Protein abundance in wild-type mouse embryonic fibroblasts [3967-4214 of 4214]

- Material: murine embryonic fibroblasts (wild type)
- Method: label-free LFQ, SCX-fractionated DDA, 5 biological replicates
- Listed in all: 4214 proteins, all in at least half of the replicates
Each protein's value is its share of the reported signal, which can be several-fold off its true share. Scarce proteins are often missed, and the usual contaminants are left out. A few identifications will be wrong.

3967. Mindy1 (Ubiquitin carboxyl-terminal hydrolase MINDY-1) [Q76LS9]  8.1 ppm
3968. Amotl2 (Angiomotin-like protein 2) [Q8K371]  8.1 ppm
3969. Aarsd1 (Alanyl-tRNA editing protein Aarsd1) [Q3THG9]  8.1 ppm
3970. Lemd3 (Inner nuclear membrane protein Man1) [Q9WU40]  8.1 ppm
3971. Nkiras2 (NF-kappa-B inhibitor-interacting Ras-like protein 2) [Q9CR56]  8.1 ppm
3972. Spg11 (Spatacsin) [Q3UHA3]  8 ppm
3973. Ccdc186 (Coiled-coil domain-containing protein 186) [Q8C9S4]  8 ppm
3974. Exosc1 (Exosome complex component CSL4) [Q9DAA6]  8 ppm
3975. Scrn1 (Secernin-1) [Q9CZC8]  8 ppm
3976. Gnl3l (Guanine nucleotide-binding protein-like 3-like protein) [Q6PGG6]  8 ppm
3977. Mkln1 (Muskelin) [O89050]  8 ppm
3978. Nfic (Nuclear factor 1 C-type) [P70255]  8 ppm
3979. Selenon (Selenoprotein N) [D3Z2R5]  8 ppm
3980. Wapl (Wings apart-like protein homolog) [Q65Z40]  8 ppm
3981. Fbxw8 (F-box/WD repeat-containing protein 8) [Q8BIA4]  8 ppm
3982. Ccnt1 (Cyclin-T1) [Q9QWV9]  7.9 ppm
3983. Cacul1 (CDK2-associated and cullin domain-containing protein 1) [Q8R0X2]  7.9 ppm
3984. Rnf113a2 (Ring finger protein 113A2) [Q14B01]  7.9 ppm
3985. Bri3bp (BRI3-binding protein) [Q8BXV2]  7.9 ppm
3986. Ldb1 (LIM domain-binding protein 1) [P70662]  7.9 ppm
3987. Gpr107 (Protein GPR107) [Q8BUV8]  7.9 ppm
3988. Slc20a2 (Sodium-dependent phosphate transporter 2) [Q80UP8]  7.8 ppm
3989. Spast (Spastin) [Q9QYY8]  7.8 ppm
3990. Tab2 (TGF-beta-activated kinase 1 and MAP3K7-binding protein 2) [Q99K90]  7.8 ppm
3991. Thtpa (Thiamine-triphosphatase) [Q8JZL3]  7.8 ppm
3992. Atg2b (Autophagy-related protein 2 homolog B) [Q80XK6]  7.8 ppm
3993. Gpn1 (GPN-loop GTPase 1) [Q8VCE2]  7.8 ppm
3994. Ube2e2/Ube2e3 (Ubiquitin-conjugating enzyme E2 E2) [Q91W82]  7.8 ppm
3995. Nbas (Neuroblastoma amplified sequence) [E9Q411]  7.8 ppm
3996. Scarf2 (Scavenger receptor class F member 2) [P59222]  7.8 ppm
3997. Smap2 (Stromal membrane-associated protein 2) [Q7TN29]  7.7 ppm
3998. Arfgef1 (Brefeldin A-inhibited guanine nucleotide-exchange protein 1) [G3X9K3]  7.7 ppm
3999. Cercam (Inactive glycosyltransferase 25 family member 3) [A3KGW5]  7.7 ppm
4000. Clca3a1 (Calcium-activated chloride channel regulator 3A-1) [Q9QX15]  7.7 ppm
4001. Thada (tRNA (32-2'-O)-methyltransferase regulator THADA) [A8C756]  7.7 ppm
4002. Casp12 (Caspase-12) [O08736]  7.6 ppm
4003. Pld2 (Phospholipase D2) [P97813]  7.6 ppm
4004. Nsrp1 (Nuclear speckle splicing regulatory protein 1) [Q5NCR9]  7.6 ppm
4005. Tep1 (Telomerase protein component 1) [P97499]  7.5 ppm
4006. Ppp1r10 (Serine/threonine-protein phosphatase 1 regulatory subunit 10) [Q80W00]  7.5 ppm
4007. Pak3 (Serine/threonine-protein kinase PAK 3) [Q61036]  7.5 ppm
4008. Fam76a (Protein FAM76A) [Q922G2]  7.5 ppm
4009. Nrk (Nik-related protein kinase) [Q9R0G8]  7.5 ppm
4010. Bmp2k (BMP-2-inducible protein kinase) [Q91Z96]  7.5 ppm
4011. Gask1b (Golgi-associated kinase 1B) [Q3UPI1]  7.4 ppm
4012. Lcmt1 (Leucine carboxyl methyltransferase 1) [A2RTH5]  7.4 ppm
4013. Agrn (Agrin) [A2ASQ1]  7.4 ppm
4014. Ttc4 (Tetratricopeptide repeat protein 4) [Q8R3H9]  7.4 ppm
4015. Uvrag (UV radiation resistance-associated protein) [Q8K245]  7.4 ppm
4016. Tbpl1 (TATA box-binding protein-like 1) [P62340]  7.4 ppm
4017. Prkab2 (5'-AMP-activated protein kinase subunit beta-2) [Q6PAM0]  7.3 ppm
4018. Phf3 (PHD finger protein 3) [B2RQG2]  7.3 ppm
4019. Rmdn2 (Regulator of microtubule dynamics protein 2) [Q8BSE0]  7.3 ppm
4020. Ankrd50 (Ankyrin repeat domain 50) [A6H6J9]  7.3 ppm
4021. Rrp9 (U3 small nucleolar RNA-interacting protein 2) [Q91WM3]  7.3 ppm
4022. Prim2 (DNA primase large subunit) [P33610]  7.3 ppm
4023. Dnajb2 (DnaJ homolog subfamily B member 2) [Q9QYI5]  7.3 ppm
4024. Rgs19 (Regulator of G-protein signaling 19) [Q9CX84]  7.3 ppm
4025. Neo1 (Neogenin) [P97798]  7.3 ppm
4026. Akap13 (A-kinase anchor protein 13) [E9Q394]  7.2 ppm
4027. Htt (Huntingtin) [P42859]  7.2 ppm
4028. Eif2ak4 (eIF-2-alpha kinase GCN2) [Q9QZ05]  7.2 ppm
4029. Tmem19 (Transmembrane protein 19) [Q91W52]  7.2 ppm
4030. Paox (Peroxisomal N(1)-acetyl-spermine/spermidine oxidase) [Q8C0L6]  7.2 ppm
4031. Znf593 (Zinc finger protein 593) [Q9DB42]  7.2 ppm
4032. Agfg2 (Arf-GAP domain and FG repeat-containing protein 2) [Q80WC7]  7.2 ppm
4033. Tsen34 (tRNA-splicing endonuclease subunit Sen34) [Q8BMZ5]  7.2 ppm
4034. Arhgap31 (Rho GTPase-activating protein 31) [A6X8Z5]  7.1 ppm
4035. Polk (DNA polymerase kappa) [Q9QUG2]  7.1 ppm
4036. Slc12a2 (Solute carrier family 12 member 2) [P55012]  7.1 ppm
4037. Tbck (TBC domain-containing protein kinase-like protein) [Q8BM85]  7.1 ppm
4038. Ppox (Protoporphyrinogen oxidase) [P51175]  7.1 ppm
4039. Nucks1 (Nuclear ubiquitous casein and cyclin-dependent kinase substrate 1) [Q80XU3]  7.1 ppm
4040. Htra1 (Serine protease HTRA1) [Q9R118]  7.1 ppm
4041. Elp4 (Elongator complex protein 4) [Q9ER73]  7 ppm
4042. Jph2 (Junctophilin-2) [Q9ET78]  7 ppm
4043. Pgm2l1 (Glucose 1,6-bisphosphate synthase) [Q8CAA7]  7 ppm
4044. Fbn2 (Fibrillin-2) [Q61555]  7 ppm
4045. Rbsn (Rabenosyn-5) [Q80Y56]  7 ppm
4046. Ccdc137 (Coiled-coil domain-containing protein 137) [Q8R0K4]  7 ppm
4047. Ugt1a7 (UDP-glucuronosyltransferase 1A7) [Q6ZQM8]  6.9 ppm
4048. Lig1 (DNA ligase 1) [P37913]  6.9 ppm
4049. Sipa1l1 (Signal-induced proliferation-associated 1-like protein 1) [Q8C0T5]  6.9 ppm
4050. H2-K1/H2-D1 (H-2 class I histocompatibility antigen, K-B alpha chain) [P01901]  6.9 ppm
4051. Cpsf1 (Cleavage and polyadenylation specificity factor subunit 1) [Q9EPU4]  6.9 ppm
4052. Mtus1 (Microtubule-associated tumor suppressor 1 homolog) [Q5HZI1]  6.8 ppm
4053. Wdr81 (WD repeat-containing protein 81) [Q5ND34]  6.8 ppm
4054. Def6 (Differentially expressed in FDCP 6) [Q8C2K1]  6.8 ppm
4055. Vps51 (Vacuolar protein sorting-associated protein 51 homolog) [Q3UVL4]  6.8 ppm
4056. Cpeb4 (Cytoplasmic polyadenylation element-binding protein 4) [Q7TN98]  6.8 ppm
4057. Itpr1 (Inositol 1,4,5-trisphosphate-gated calcium channel ITPR1) [P11881]  6.8 ppm
4058. Carmil1 (F-actin-uncapping protein LRRC16A) [Q6EDY6]  6.8 ppm
4059. Ccdc91 (Coiled-coil domain-containing protein 91) [Q9D8L5]  6.7 ppm
4060. Ctc1 (CST complex subunit CTC1) [Q5SUQ9]  6.7 ppm
4061. Map4k3 (Mitogen-activated protein kinase kinase kinase kinase 3) [Q99JP0]  6.7 ppm
4062. Tbc1d23 (TBC1 domain family member 23) [Q8K0F1]  6.7 ppm
4063. Cyba (Cytochrome b-245 light chain) [Q61462]  6.7 ppm
4064. Limch1 (LIM and calponin homology domains-containing protein 1) [Q3UH68]  6.7 ppm
4065. Wdr70 (WD repeat-containing protein 70) [Q3TWF6]  6.7 ppm
4066. Nme4 (Nucleoside diphosphate kinase, mitochondrial) [Q9WV84]  6.7 ppm
4067. Mpdz (Multiple PDZ domain protein) [Q8VBX6]  6.7 ppm
4068. Mepce (7SK snRNA methylphosphate capping enzyme) [Q8K3A9]  6.7 ppm
4069. Gle1 (mRNA export factor GLE1) [Q8R322]  6.6 ppm
4070. Tfb1m (Dimethyladenosine transferase 1, mitochondrial) [Q8JZM0]  6.6 ppm
4071. Zc3h13 (Zinc finger CCCH domain-containing protein 13) [E9Q784]  6.6 ppm
4072. Nup42 (Nucleoporin NUP42) [Q8CIC2]  6.6 ppm
4073. Exog (Nuclease EXOG, mitochondrial) [Q8C163]  6.5 ppm
4074. Safb2 (Scaffold attachment factor B2) [Q80YR5]  6.5 ppm
4075. Mxra8 (Matrix remodeling-associated protein 8) [Q9DBV4]  6.5 ppm
4076. Trrap (Transformation/transcription domain-associated protein) [Q80YV3]  6.5 ppm
4077. Fryl (FRY like transcription coactivator) [F8VQ05]  6.5 ppm
4078. Igfbp3 (Insulin-like growth factor-binding protein 3) [P47878]  6.5 ppm
4079. Saal1 (Protein SAAL1) [Q9D2C2]  6.4 ppm
4080. Ltbp3 (Latent-transforming growth factor beta-binding protein 3) [Q61810]  6.4 ppm
4081. Helz2 (3'-5' exoribonuclease HELZ2) [E9QAM5]  6.3 ppm
4082. Man1b1 (Endoplasmic reticulum mannosyl-oligosaccharide 1,2-alpha-mannosidase) [A2AJ15]  6.3 ppm
4083. Cic (Protein capicua homolog) [Q924A2]  6.3 ppm
4084. Galnt7 (N-acetylgalactosaminyltransferase 7) [Q80VA0]  6.3 ppm
4085. Gemin4 (Gem (Nuclear organelle) associated protein 4) [Q6P6L6]  6.3 ppm
4086. Epha4 (Ephrin type-A receptor 4) [Q03137]  6.3 ppm
4087. Ddhd2 (Triacylglycerol hydrolase DDHD2) [Q80Y98]  6.2 ppm
4088. Ifit3 (Interferon-induced protein with tetratricopeptide repeats 3) [Q64345]  6.2 ppm
4089. Q5EBG8 (Uncharacterized protein C1orf50 homolog)  6.2 ppm
4090. Rpp38 (Ribonuclease P protein subunit p38) [Q80UU2]  6.2 ppm
4091. Jam3 (Junctional adhesion molecule C) [Q9D8B7]  6.2 ppm
4092. Rmc1 (Regulator of MON1-CCZ1 complex) [Q8VC42]  6.2 ppm
4093. Taok2 (Serine/threonine-protein kinase TAO2) [Q6ZQ29]  6.2 ppm
4094. Ranbp9 (Ran-binding protein 9) [P69566]  6.2 ppm
4095. Ark2n (Protein ARK2N) [Q8BH50]  6.2 ppm
4096. Acss2 (Acetyl-coenzyme A synthetase, cytoplasmic) [Q9QXG4]  6.2 ppm
4097. Notch2/Notch3 (Neurogenic locus notch homolog protein 2) [O35516]  6.2 ppm
4098. Arhgef11 (Rho guanine nucleotide exchange factor 11) [Q68FM7]  6.2 ppm
4099. Mib1 (E3 ubiquitin-protein ligase MIB1) [Q80SY4]  6.1 ppm
4100. Tom1l1 (TOM1-like protein 1) [Q923U0]  6.1 ppm
4101. Tmem63a (Mechanosensitive cation channel TMEM63A) [Q91YT8]  6.1 ppm
4102. Fgd3 (FYVE, RhoGEF and PH domain-containing protein 3) [O88842]  6.1 ppm
4103. Pwp2 (Periodic tryptophan protein 2 homolog) [Q8BU03]  6.1 ppm
4104. Irs1 (Insulin receptor substrate 1) [P35569]  6.1 ppm
4105. Sp1 (Transcription factor Sp1) [O89090]  6.1 ppm
4106. Kif1b (Kinesin-like protein KIF1B) [Q60575]  6 ppm
4107. Rab3ip (Rab-3A-interacting protein) [Q68EF0]  6 ppm
4108. Ehbp1 (EH domain-binding protein 1) [Q69ZW3]  6 ppm
4109. Ttc5 (Tetratricopeptide repeat protein 5) [Q99LG4]  6 ppm
4110. Fam234a (Protein FAM234A) [Q8C0Z1]  6 ppm
4111. Ints6 (Integrator complex subunit 6) [Q6PCM2]  5.9 ppm
4112. Hck (Tyrosine-protein kinase HCK) [P08103]  5.9 ppm
4113. Ermp1 (Endoplasmic reticulum metallopeptidase 1) [Q3UVK0]  5.8 ppm
4114. Insr (Insulin receptor) [P15208]  5.8 ppm
4115. Bcs1l (Mitochondrial chaperone BCS1) [Q9CZP5]  5.8 ppm
4116. Sugp1 (SURP and G-patch domain-containing protein 1) [Q8CH02]  5.8 ppm
4117. Arhgap45 (Rho GTPase-activating protein 45) [Q3TBD2]  5.8 ppm
4118. Mettl1 (tRNA (guanine-N(7)-)-methyltransferase) [Q9Z120]  5.7 ppm
4119. Coq3 (Ubiquinone biosynthesis O-methyltransferase, mitochondrial) [Q8BMS4]  5.7 ppm
4120. Q922M7 (Ashwin)  5.7 ppm
4121. Arb2a (Cotranscriptional regulator ARB2A) [Q3TNH5]  5.7 ppm
4122. Gga3 (ADP-ribosylation factor-binding protein GGA3) [Q8BMI3]  5.7 ppm
4123. Armt1 (Damage-control phosphatase ARMT1) [A6H630]  5.6 ppm
4124. Mindy2 (Ubiquitin carboxyl-terminal hydrolase MINDY-2) [Q6PDI6]  5.6 ppm
4125. Trappc2l (Trafficking protein particle complex subunit 2-like protein) [Q9JME7]  5.6 ppm
4126. Isg20l2 (Interferon-stimulated 20 kDa exonuclease-like 2) [Q3U1G5]  5.5 ppm
4127. Aplp2 (Amyloid beta precursor like protein 2) [Q06335]  5.5 ppm
4128. Rapgef2 (Rap guanine nucleotide exchange factor 2) [Q8CHG7]  5.4 ppm
4129. Ccnh (Cyclin-H) [Q61458]  5.3 ppm
4130. Alkbh3 (Alpha-ketoglutarate-dependent dioxygenase alkB homolog 3) [Q8K1E6]  5.3 ppm
4131. Coq9 (Ubiquinone biosynthesis protein COQ9, mitochondrial) [Q8K1Z0]  5.3 ppm
4132. Mtcl2 (Microtubule cross-linking factor 2) [E1U8D0]  5.3 ppm
4133. Chpf2 (Hexosyltransferase) [Q3UU43]  5.3 ppm
4134. Laptm4a (Lysosomal-associated transmembrane protein 4A) [Q60961]  5.2 ppm
4135. Mdc1 (Mediator of DNA damage checkpoint protein 1) [Q5PSV9]  5.2 ppm
4136. Tdrd7 (Tudor domain-containing protein 7) [Q8K1H1]  5.2 ppm
4137. Tpd52l1 (Tumor protein D53) [O54818]  5.2 ppm
4138. Gadd45gip1 (Large ribosomal subunit protein mL64) [Q9CR59]  5.2 ppm
4139. Dmap1 (DNA methyltransferase 1-associated protein 1) [Q9JI44]  5.1 ppm
4140. Xab2 (Pre-mRNA-splicing factor SYF1) [Q9DCD2]  5 ppm
4141. Wtap (Pre-mRNA-splicing regulator WTAP) [Q9ER69]  5 ppm
4142. Setd1a (Histone-lysine N-methyltransferase SETD1A) [E9PYH6]  5 ppm
4143. Atp11a (Phospholipid-transporting ATPase IH) [P98197]  5 ppm
4144. Foxp1 (Forkhead box protein P1) [P58462]  5 ppm
4145. Dhodh (Dihydroorotate dehydrogenase (quinone), mitochondrial) [O35435]  4.9 ppm
4146. Wdr35 (WD repeat-containing protein 35) [Q8BND3]  4.9 ppm
4147. Mrps18b (Small ribosomal subunit protein mS40) [Q99N84]  4.9 ppm
4148. Srfbp1 (Serum response factor-binding protein 1) [Q9CZ91]  4.9 ppm
4149. Ddx31 (ATP-dependent DNA helicase DDX31) [Q6NZQ2]  4.9 ppm
4150. Cbx6 (Chromobox protein homolog 6) [Q9DBY5]  4.9 ppm
4151. Ngdn (Neuroguidin) [Q9DB96]  4.9 ppm
4152. Tfip11 (Tuftelin-interacting protein 11) [Q9ERA6]  4.9 ppm
4153. Nudcd3 (NudC domain-containing protein 3) [Q8R1N4]  4.8 ppm
4154. N4bp1 (NEDD4-binding protein 1) [Q6A037]  4.7 ppm
4155. Htatsf1 (17S U2 SnRNP complex component HTATSF1) [Q8BGC0]  4.7 ppm
4156. Zfand3 (AN1-type zinc finger protein 3) [Q497H0]  4.7 ppm
4157. Evi5 (Ecotropic viral integration site 5 protein) [P97366]  4.6 ppm
4158. Rapgef1 (CRK SH3-binding GNRP) [Q91ZZ2]  4.6 ppm
4159. Scaf4 (SR-related and CTD-associated factor 4) [Q7TSH6]  4.6 ppm
4160. Pdpr (Pyruvate dehydrogenase phosphatase regulatory subunit, mitochondrial) [Q7TSQ8]  4.6 ppm
4161. Tgfb1 (Transforming growth factor beta-1 proprotein) [P04202]  4.5 ppm
4162. Nbr1 (Next to BRCA1 gene 1 protein) [P97432]  4.5 ppm
4163. Stx6 (Syntaxin-6) [Q9JKK1]  4.4 ppm
4164. Znf830 (Zinc finger protein 830) [Q8R1N0]  4.4 ppm
4165. Lrsam1 (E3 ubiquitin-protein ligase LRSAM1) [Q80ZI6]  4.4 ppm
4166. Sestd1 (SEC14 domain and spectrin repeat-containing protein 1) [Q80UK0]  4.4 ppm
4167. Heatr6 (HEAT repeat-containing protein 6) [Q6P1G0]  4.4 ppm
4168. Itga8 (Integrin alpha-8) [A2ARA8]  4.4 ppm
4169. Eif4ebp2 (Eukaryotic translation initiation factor 4E-binding protein 2) [P70445]  4.4 ppm
4170. Myo10 (Unconventional myosin-X) [F8VQB6]  4.3 ppm
4171. Polr1g (DNA-directed RNA polymerase I subunit RPA34) [Q76KJ5]  4.3 ppm
4172. Adgra2 (Adhesion G protein-coupled receptor A2) [Q91ZV8]  4.2 ppm
4173. Utp4 (U3 small nucleolar RNA-associated protein 4 homolog) [Q8R2N2]  4.2 ppm
4174. Ercc2 (General transcription and DNA repair factor IIH helicase subunit XPD) [O08811]  4.2 ppm
4175. Paxbp1 (PAX3- and PAX7-binding protein 1) [P58501]  4.1 ppm
4176. Kif21b (Kinesin-like protein KIF21B) [Q9QXL1]  4.1 ppm
4177. Gpkow (G-patch domain and KOW motifs-containing protein) [Q56A08]  4.1 ppm
4178. Traf2 (TNF receptor-associated factor 2) [P39429]  4 ppm
4179. Zc3h4 (Zinc finger CCCH domain-containing protein 4) [Q6ZPZ3]  4 ppm
4180. Mipep (Mitochondrial intermediate peptidase) [A6H611]  4 ppm
4181. Abitram (Protein Abitram) [Q80ZQ9]  3.9 ppm
4182. Tbc1d20 (TBC1 domain family member 20) [Q9D9I4]  3.8 ppm
4183. Naa38 (N-alpha-acetyltransferase 38, NatC auxiliary subunit) [Q9D2U5]  3.8 ppm
4184. Pdcd4 (Programmed cell death protein 4) [Q61823]  3.7 ppm
4185. Pi4k2b (Phosphatidylinositol 4-kinase type 2-beta) [Q8CBQ5]  3.7 ppm
4186. Lpcat1 (Lysophosphatidylcholine acyltransferase 1) [Q3TFD2]  3.7 ppm
4187. Ankrd52 (Serine/threonine-protein phosphatase 6 regulatory ankyrin repeat subunit C) [Q8BTI7]  3.7 ppm
4188. Oma1 (Metalloendopeptidase OMA1, mitochondrial) [Q9D8H7]  3.7 ppm
4189. Sorbs2 (Sorbin and SH3 domain-containing protein 2) [Q3UTJ2]  3.7 ppm
4190. Mindy3 (Ubiquitin carboxyl-terminal hydrolase MINDY-3) [Q9CV28]  3.6 ppm
4191. Lama4 (Laminin subunit alpha-4) [P97927]  3.6 ppm
4192. Tsc1 (Hamartin) [Q9EP53]  3.6 ppm
4193. Ly75 (Lymphocyte antigen 75) [Q60767]  3.6 ppm
4194. Tma16 (Translation machinery-associated protein 16) [Q9CR02]  3.6 ppm
4195. Inpp5d (Phosphatidylinositol 3,4,5-trisphosphate 5-phosphatase 1) [Q9ES52]  3.6 ppm
4196. Nsd3 (Histone-lysine N-methyltransferase NSD3) [Q6P2L6]  3.5 ppm
4197. Borcs7 (BLOC-1-related complex subunit 7) [Q9CRC6]  3.5 ppm
4198. Ifrd1 (Interferon-related developmental regulator 1) [P19182]  3.4 ppm
4199. Mtr (Methionine synthase) [A6H5Y3]  3.4 ppm
4200. Lims2 (LIM and senescent cell antigen-like-containing domain protein 2) [Q91XD2]  3.3 ppm
4201. Arhgap28 (Rho GTPase-activating protein 28) [Q8BN58]  3.2 ppm
4202. Sufu (Suppressor of fused homolog) [Q9Z0P7]  3.1 ppm
4203. Tpk1 (Thiamine pyrophosphokinase 1) [Q9R0M5]  3 ppm
4204. Rnf25 (E3 ubiquitin-protein ligase RNF25) [Q9QZR0]  2.6 ppm
4205. Retreg3 (Reticulophagy regulator 3) [Q9CQV4]  2.6 ppm
4206. Nckap1l (Nck-associated protein 1-like) [Q8K1X4]  2.4 ppm
4207. Zfand2b (AN1-type zinc finger protein 2B) [Q91X58]  2.3 ppm
4208. Sec22a (Vesicle-trafficking protein SEC22a) [Q8BH47]  2.3 ppm
4209. Phkb (Phosphorylase b kinase regulatory subunit beta) [Q7TSH2]  2.1 ppm
4210. Med12 (Mediator of RNA polymerase II transcription subunit 12) [A2AGH6]  2 ppm
4211. Gtf2h1 (General transcription factor IIH subunit 1) [Q9DBA9]  2 ppm
4212. Gins2 (DNA replication complex GINS protein PSF2) [Q9D600]  2 ppm
4213. Bach1 (Transcription regulator protein BACH1) [P97302]  1.8 ppm
4214. Baz1a (Bromodomain adjacent to zinc finger domain protein 1A) [O88379]  1.3 ppm